Plasmodium falciparum DUF2423 domain-containing protein (PF3D7_0913000)

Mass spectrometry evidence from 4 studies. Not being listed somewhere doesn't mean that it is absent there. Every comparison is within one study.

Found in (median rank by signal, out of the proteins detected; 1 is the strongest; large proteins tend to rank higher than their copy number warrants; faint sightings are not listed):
• cultured cells — #720 of 3500 (1 study)
• cultured cells (Plasmodium falciparum with Homo sapiens) — #830 of 2500 (1 study)
• asexual blood stage (Plasmodium falciparum with Homo sapiens) — #1600 of 5900 (1 study)
• gametocytes — #2600 of 4300 (1 study)